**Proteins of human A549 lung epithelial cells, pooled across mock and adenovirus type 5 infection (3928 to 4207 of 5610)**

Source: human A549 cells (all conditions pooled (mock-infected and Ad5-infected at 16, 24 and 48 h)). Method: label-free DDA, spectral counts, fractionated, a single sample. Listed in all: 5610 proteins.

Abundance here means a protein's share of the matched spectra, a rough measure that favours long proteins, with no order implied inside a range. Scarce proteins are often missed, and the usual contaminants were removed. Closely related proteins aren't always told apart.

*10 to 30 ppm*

| symbol | name |
| --- | --- |
| ADAM17 | Disintegrin and metalloproteinase domain-containing protein 17 |
| ADGRG1 | Adhesion G-protein coupled receptor G1 |
| AIDA | Axin interactor, dorsalization-associated protein |
| AKT1 | RAC-alpha serine/threonine-protein kinase |
| ALAS1 | 5-aminolevulinate synthase, non-specific, mitochondrial |
| ALG11 | GDP-Man:Man(3)GlcNAc(2)-PP-Dol alpha-1,2-mannosyltransferase |
| ALG6 | Dolichyl pyrophosphate Man9GlcNAc2 alpha-1,3-glucosyltransferase |
| AP4S1 | AP-4 complex subunit sigma-1 |
| APC | Adenomatous polyposis coli protein |
| ARFRP1 | ADP-ribosylation factor-related protein 1 |
| ARLN | Sarcoplasmic/endoplasmic reticulum calcium ATPase regulator ARLN |
| ASAP1 | Arf-GAP with SH3 domain, ANK repeat and PH domain-containing protein 1 |
| ATE1 | Arginyl-tRNA--protein transferase 1 |
| ATG5 | Autophagy protein 5 |
| ATG9A | Autophagy-related protein 9A |
| AURKB | Aurora kinase B |
| B3GALT6 | Beta-1,3-galactosyltransferase 6 |
| B3GLCT | Beta-1,3-glucosyltransferase |
| BAD | Bcl2-associated agonist of cell death |
| BCKDHA | 2-oxoisovalerate dehydrogenase subunit alpha, mitochondrial |
| BECN1 | Beclin-1 |
| BLOC1S1 | Biogenesis of lysosome-related organelles complex 1 subunit 1 |
| BRD4 | Bromodomain-containing protein 4 |
| BSCL2 | Seipin |
| C3orf38 | Uncharacterized protein C3orf38 |
| C5orf22 | UPF0489 protein C5orf22 |
| C5orf24 | UPF0461 protein C5orf24 |
| CACNA2D1 | Voltage-dependent calcium channel subunit alpha-2/delta-1 |
| CAMKK1 | Calcium/calmodulin-dependent protein kinase kinase 1 |
| CARMIL1 | F-actin-uncapping protein LRRC16A |
| CCDC50 | Coiled-coil domain-containing protein 50 |
| CCNYL1 | Cyclin-Y-like protein 1 |
| CD99L2 | CD99 antigen-like protein 2 |
| CDK5RAP1 | Mitochondrial tRNA methylthiotransferase CDK5RAP1 |
| CDK6 | Cyclin-dependent kinase 6 |
| CENPP | Centromere protein P |
| CENPQ | Centromere protein Q |
| CGN | Cingulin |
| CHM | Rab proteins geranylgeranyltransferase component A 1 |
| CHMP1B | Charged multivesicular body protein 1b |
| CLCN7 | H(+)/Cl(-) exchange transporter 7 |
| CLIP2 | CAP-Gly domain-containing linker protein 2 |
| CLU | Clusterin |
| CNNM3 | Metal transporter CNNM3 |
| COG5 | Conserved oligomeric Golgi complex subunit 5 |
| COQ9 | Ubiquinone biosynthesis protein COQ9, mitochondrial |
| COX17 | Cytochrome c oxidase copper chaperone |
| CREB1 | Cyclic AMP-responsive element-binding protein 1 |
| CRYZL1 | Quinone oxidoreductase-like protein 1 |
| CSTF2T | Cleavage stimulation factor subunit 2 tau variant |
| CTDP1 | RNA polymerase II subunit A C-terminal domain phosphatase |
| CYP20A1 | Cytochrome P450 20A1 |
| DAPK3 | Death-associated protein kinase 3 |
| DBI | Acyl-CoA-binding protein |
| DCAF7 | DDB1- and CUL4-associated factor 7 |
| DCAKD | Dephospho-CoA kinase domain-containing protein |
| DDX19B | ATP-dependent RNA helicase DDX19B |
| DDX60L | Probable ATP-dependent RNA helicase DDX60-like |
| DHPS | Deoxyhypusine synthase |
| DHRS4 | Dehydrogenase/reductase SDR family member 4 |
| DICER1 | Endoribonuclease Dicer |
| DIS3L2 | DIS3-like exonuclease 2 |
| DLGAP4 | Disks large-associated protein 4 |
| DNAJB4 | DnaJ homolog subfamily B member 4 |
| DNMBP | Dynamin-binding protein |
| DOCK9 | Dedicator of cytokinesis protein 9 |
| DOLK | Dolichol kinase |
| DROSHA | Ribonuclease 3 |
| EIF4EBP1 | Eukaryotic translation initiation factor 4E-binding protein 1 |
| EIPR1 | EARP and GARP complex-interacting protein 1 |
| ELOVL5 | Very long chain fatty acid elongase 5 |
| EMC4 | ER membrane protein complex subunit 4 |
| ENDOD1 | Endonuclease domain-containing 1 protein |
| EPB41L5 | Band 4.1-like protein 5 |
| EPDR1 | Mammalian ependymin-related protein 1 |
| EPHB4 | Ephrin type-B receptor 4 |
| EPHX2 | Bifunctional epoxide hydrolase 2 |
| EPN2 | Epsin-2 |
| ETV6 | Transcription factor ETV6 |
| EXOG | Nuclease EXOG, mitochondrial |
| FAM114A2 | Protein FAM114A2 |
| FBXO17 | F-box only protein 17 |
| FIRRM | FIGNL1-interacting regulator of recombination and mitosis |
| FNBP4 | Formin-binding protein 4 |
| FNDC3A | Fibronectin type-III domain-containing protein 3A |
| FRG1 | Protein FRG1 |
| GALNT14 | Polypeptide N-acetylgalactosaminyltransferase 14 |
| GALNT4 | Polypeptide N-acetylgalactosaminyltransferase 4 |
| GAMT | Guanidinoacetate N-methyltransferase |
| GARRE1 | Granule associated Rac and RHOG effector protein 1 |
| GCFC2 | Intron Large complex component GCFC2 |
| GFER | FAD-linked sulfhydryl oxidase ALR |
| GGCX | Vitamin K-dependent gamma-carboxylase |
| GINS1 | DNA replication complex GINS protein PSF1 |
| GINS4 | DNA replication complex GINS protein SLD5 |
| GLT8D1 | Glycosyltransferase 8 domain-containing protein 1 |
| GMEB2 | Glucocorticoid modulatory element-binding protein 2 |
| GNB4 | Guanine nucleotide-binding protein subunit beta-4 |
| GOLGA7 | Golgin subfamily A member 7 |
| GOLM2 | Protein GOLM2 |
| GTF2A2 | Transcription initiation factor IIA subunit 2 |
| GTPBP6 | Putative GTP-binding protein 6 |
| GUF1 | Translation factor GUF1, mitochondrial |
| GXYLT1 | Glucoside xylosyltransferase 1 |
| GYS1 | Glycogen [starch] synthase, muscle |
| HACL1 | 2-hydroxyacyl-CoA lyase 1 |
| HAUS1 | HAUS augmin-like complex subunit 1 |
| HAUS3 | HAUS augmin-like complex subunit 3 |
| HECTD3 | E3 ubiquitin-protein ligase HECTD3 |
| HIRIP3 | HIRA-interacting protein 3 |
| HMCES | Abasic site processing protein HMCES |
| HMGA2 | High mobility group protein HMGI-C |
| HMGN4 | High mobility group nucleosome-binding domain-containing protein 4 |
| HPS6 | BLOC-2 complex member HPS6 |
| HS1BP3 | HCLS1-binding protein 3 |
| HSCB | Iron-sulfur cluster co-chaperone protein HscB |
| HSPA13 | Heat shock 70 kDa protein 13 |
| IFT27 | Intraflagellar transport protein 27 homolog |
| INPP1 | Inositol polyphosphate 1-phosphatase |
| IPO13 | Importin-13 |
| IRGQ | Immunity-related GTPase family Q protein |
| ITPR2 | Inositol 1,4,5-trisphosphate-gated calcium channel ITPR2 |
| ITSN2 | Intersectin-2 |
| IVNS1ABP | Influenza virus NS1A-binding protein |
| KCNAB2 | Voltage-gated potassium channel subunit beta-2 |
| KCTD15 | BTB/POZ domain-containing protein KCTD15 |
| KDSR | 3-ketodihydrosphingosine reductase |
| KIF18B | Kinesin-like protein KIF18B |
| KLHDC4 | Kelch domain-containing protein 4 |
| KMT2C | Histone-lysine N-methyltransferase 2C |
| KXD1 | KxDL motif-containing protein 1 |
| LAGE3 | EKC/KEOPS complex subunit LAGE3 |
| LAMTOR3 | Ragulator complex protein LAMTOR3 |
| LOXL2 | Lysyl oxidase homolog 2 |
| LTV1 | Protein LTV1 homolog |
| MALT1 | Mucosa-associated lymphoid tissue lymphoma translocation protein 1 |
| MAP1LC3B | Microtubule-associated protein 1 light chain 3 beta |
| MAP3K20 | Mitogen-activated protein kinase kinase kinase 20 |
| MAP4K3 | Mitogen-activated protein kinase kinase kinase kinase 3 |
| MAP7D2 | MAP7 domain-containing protein 2 |
| MAPK3 | Mitogen-activated protein kinase 3 |
| MCFD2 | Multiple coagulation factor deficiency protein 2 |
| MCM3AP | Germinal-center associated nuclear protein |
| METTL3 | N(6)-adenosine-methyltransferase catalytic subunit METTL3 |
| MFSD10 | Major facilitator superfamily domain-containing protein 10 |
| MFSD5 | Molybdate-anion transporter |
| MICOS10 | MICOS complex subunit MIC10 |
| MKLN1 | Muskelin |
| MOCS2 | Molybdopterin synthase catalytic subunit |
| MPI | Mannose-6-phosphate isomerase |
| MRPL32 | Large ribosomal subunit protein bL32m |
| MRPL33 | Large ribosomal subunit protein bL33m |
| MSMO1 | Methylsterol monooxygenase 1 |
| MSTO1 | Protein misato homolog 1 |
| MT-CYB | Cytochrome b |
| MTFR1 | Mitochondrial fission regulator 1 |
| MTR | Methionine synthase |
| MVK | Mevalonate kinase |
| MZT2B | Mitotic-spindle organizing protein 2B |
| NADK2 | NAD kinase 2, mitochondrial |
| NAPG | Gamma-soluble NSF attachment protein |
| NCAPH2 | Condensin-2 complex subunit H2 |
| NDUFA11 | NADH dehydrogenase [ubiquinone] 1 alpha subcomplex subunit 11 |
| NDUFB11 | NADH dehydrogenase [ubiquinone] 1 beta subcomplex subunit 11, mitochondrial |
| NHS | Actin remodeling regulator NHS |
| NINJ1 | Ninjurin-1 |
| NSD3 | Histone-lysine N-methyltransferase NSD3 |
| NXN | Nucleoredoxin |
| P3H3 | Prolyl 3-hydroxylase 3 |
| PALS1 | Protein PALS1 |
| PANK4 | 4'-phosphopantetheine phosphatase |
| PBX1 | Pre-B-cell leukemia transcription factor 1 |
| PDP1 | [Pyruvate dehydrogenase [acetyl-transferring]]-phosphatase 1, mitochondrial |
| PDSS2 | All trans-polyprenyl-diphosphate synthase PDSS2 |
| PEX5 | Peroxisomal targeting signal 1 receptor |
| PHC2 | Polyhomeotic-like protein 2 |
| PHLDB2 | Pleckstrin homology-like domain family B member 2 |
| PIAS1 | E3 SUMO-protein ligase PIAS1 |
| PIP4K2A | Phosphatidylinositol 5-phosphate 4-kinase type-2 alpha |
| PML | Protein PML |
| PPCS | Phosphopantothenate--cysteine ligase |
| PPP1R12C | Protein phosphatase 1 regulatory subunit 12C |
| PRKAB1 | 5'-AMP-activated protein kinase subunit beta-1 |
| PRPF39 | Pre-mRNA-processing factor 39 |
| PRRC2B | Protein PRRC2B |
| PTCD1 | Pentatricopeptide repeat-containing protein 1, mitochondrial |
| RAI1 | Retinoic acid-induced protein 1 |
| RB1 | Retinoblastoma-associated protein |
| RBFOX2 | RNA binding protein fox-1 homolog 2 |
| RBM5 | RNA-binding protein 5 |
| RFT1 | Man(5)GlcNAc(2)-PP-dolichol translocation protein RFT1 |
| RIPK1 | Receptor-interacting serine/threonine-protein kinase 1 |
| RNF121 | E3 ubiquitin ligase RNF121 |
| RPRD1A | Regulation of nuclear pre-mRNA domain-containing protein 1A |
| RRM2B | Ribonucleoside-diphosphate reductase subunit M2 B |
| RRP36 | Ribosomal RNA processing protein 36 homolog |
| RXRA | Retinoic acid receptor RXR-alpha |
| S100A3 | Protein S100-A3 |
| SACS | Sacsin |
| SCAMP2 | Secretory carrier-associated membrane protein 2 |
| SDCBP | Syntenin-1 |
| SELENOI | Ethanolaminephosphotransferase 1 |
| SEPTIN8 | Septin-8 |
| SETDB1 | Histone-lysine N-methyltransferase SETDB1 |
| SHOC2 | Leucine-rich repeat protein SHOC-2 |
| SIRPA | Tyrosine-protein phosphatase non-receptor type substrate 1 |
| SLAIN2 | SLAIN motif-containing protein 2 |
| SLC12A4 | Solute carrier family 12 member 4 |
| SLC12A9 | Solute carrier family 12 member 9 |
| SLC25A16 | Solute carrier family 25 member 16 |
| SLC25A17 | Peroxisomal membrane protein PMP34 |
| SLC39A10 | Zinc transporter ZIP10 |
| SMG9 | Nonsense-mediated mRNA decay factor SMG9 |
| SMYD3 | Histone-lysine N-methyltransferase SMYD3 |
| SNX17 | Sorting nexin-17 |
| SP100 | Nuclear autoantigen Sp-100 |
| SPATA20 | Spermatogenesis-associated protein 20 |
| SPDL1 | Protein Spindly |
| STX6 | Syntaxin-6 |
| TAB1 | TGF-beta-activated kinase 1 and MAP3K7-binding protein 1 |
| TAMM41 | Phosphatidate cytidylyltransferase, mitochondrial |
| TANGO6 | Transport and Golgi organization protein 6 homolog |
| TAP1 | Antigen peptide transporter 1 |
| TBC1D23 | TBC1 domain family member 23 |
| TBP | TATA-box-binding protein |
| TDP1 | Tyrosyl-DNA phosphodiesterase 1 |
| TFCP2 | Alpha-globin transcription factor CP2 |
| TGFB1 | Transforming growth factor beta-1 proprotein |
| THG1L | Probable tRNA(His) guanylyltransferase |
| THYN1 | Thymocyte nuclear protein 1 |
| TIMM21 | Mitochondrial import inner membrane translocase subunit Tim21 |
| TIPIN | TIMELESS-interacting protein |
| TLE3 | Transducin-like enhancer protein 3 |
| TMED1 | Transmembrane emp24 domain-containing protein 1 |
| TMEM106B | Transmembrane protein 106B |
| TMEM263 | Transmembrane protein 263 |
| TMEM87A | Transmembrane protein 87A |
| TOLLIP | Toll-interacting protein |
| TOMM6 | Mitochondrial import receptor subunit TOM6 homolog |
| TOMM7 | Mitochondrial import receptor subunit TOM7 homolog |
| TOX4 | TOX high mobility group box family member 4 |
| TP53BP2 | Apoptosis-stimulating of p53 protein 2 |
| TPBG | Trophoblast glycoprotein |
| TRAPPC11 | Trafficking protein particle complex subunit 11 |
| TRAPPC2B | Trafficking protein particle complex subunit 2B |
| TRAPPC5 | Trafficking protein particle complex subunit 5 |
| TRMT11 | tRNA (guanine(10)-N(2))-methyltransferase TRMT11 |
| TRMU | Mitochondrial tRNA-specific 2-thiouridylase 1 |
| TRPM4 | Transient receptor potential cation channel subfamily M member 4 |
| TTC7A | Tetratricopeptide repeat protein 7A |
| TTI2 | TELO2-interacting protein 2 |
| TXNL4A | Thioredoxin-like protein 4A |
| UBE2Q1 | Ubiquitin-conjugating enzyme E2 Q1 |
| UEVLD | Ubiquitin-conjugating enzyme E2 variant 3 |
| UPF2 | Regulator of nonsense transcripts 2 |
| USP19 | Ubiquitin carboxyl-terminal hydrolase 19 |
| VKORC1 | Vitamin K epoxide reductase complex subunit 1 |
| VMA21 | Vacuolar ATPase assembly integral membrane protein VMA21 |
| VMA22 | Vacuolar ATPase assembly protein VMA22 |
| VPS18 | Vacuolar protein sorting-associated protein 18 homolog |
| VPS28 | Vacuolar protein sorting-associated protein 28 homolog |
| VPS41 | Vacuolar protein sorting-associated protein 41 homolog |
| VPS50 | Syndetin |
| WDR4 | tRNA (guanine-N(7)-)-methyltransferase non-catalytic subunit WDR4 |
| WDR73 | Integrator complex assembly factor WDR73 |
| WRAP53 | Telomerase Cajal body protein 1 |
| XPO6 | Exportin-6 |
| XRCC4 | DNA repair protein XRCC4 |
| XYLB | Xylulose kinase |
| YAP1 | Transcriptional coactivator YAP1 |
| YEATS4 | YEATS domain-containing protein 4 |
| YIPF4 | Protein YIPF4 |
| YIPF5 | Protein YIPF5 |
| YIPF6 | Protein YIPF6 |
| ZCCHC3 | Zinc finger CCHC domain-containing protein 3 |
| ZDHHC13 | Palmitoyltransferase ZDHHC13 |
| ZMIZ1 | Zinc finger MIZ domain-containing protein 1 |
| ZNF428 | Zinc finger protein 428 |
| ZNF462 | Zinc finger protein 462 |
| ZNF592 | Zinc finger protein 592 |